## Phc1 Polyhomeotic homolog 1, Rattus norvegicus [A0A8I6A4A7]

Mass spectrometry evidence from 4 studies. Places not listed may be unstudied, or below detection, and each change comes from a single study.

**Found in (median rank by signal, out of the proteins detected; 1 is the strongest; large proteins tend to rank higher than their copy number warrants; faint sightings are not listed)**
* INS-1E cells: no. 3400 of 10000 (1 study)
* heart primordium: no. 4200 of 7200 (1 study)

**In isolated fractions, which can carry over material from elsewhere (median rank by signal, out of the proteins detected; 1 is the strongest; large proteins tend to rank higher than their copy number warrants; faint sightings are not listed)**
* INS-1E cells, nucleus: no. 1200 of 9300 (1 study)
* INS-1E cells, membranes: no. 2100 of 9300 (1 study)

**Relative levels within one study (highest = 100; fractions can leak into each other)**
* fractions of INS-1E cells: nucleus 100, membranes 32, whole 17, cytoplasm 4

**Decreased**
* membrane-enriched fraction of rat L6 myoblast cell line differentiated into myotubes | 3 days of differentiation vs undifferentiated myoblasts | 1.5x (n=3)
* membrane-enriched fraction of rat L6 myoblast cell line differentiated into myotubes | 7-day myotubes vs undifferentiated myoblasts | 1.6x (n=3)

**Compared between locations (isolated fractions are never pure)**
* Rattus norvegicus INS-1E cells | cytoplasm vs total lysate | 6x lower (n=3)
* Rattus norvegicus INS-1E cells | membrane fraction vs total lysate | 1.5x higher (n=3)
* Rattus norvegicus INS-1E cells | nucleus vs total lysate | 5.4x higher (n=3)

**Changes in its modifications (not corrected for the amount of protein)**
* S923 phosphorylation (D3ZVD1): rat cardiac cells in an in vitro model of myocardial hypertrophy and fibrosis | myocardial hypertrophy and fibrosis model vs control | 1.7x higher (n=3)
* S933 phosphorylation (D3ZVD1): rat cardiac cells in an in vitro model of myocardial hypertrophy and fibrosis | myocardial hypertrophy and fibrosis model vs control | 1.9x higher (n=3)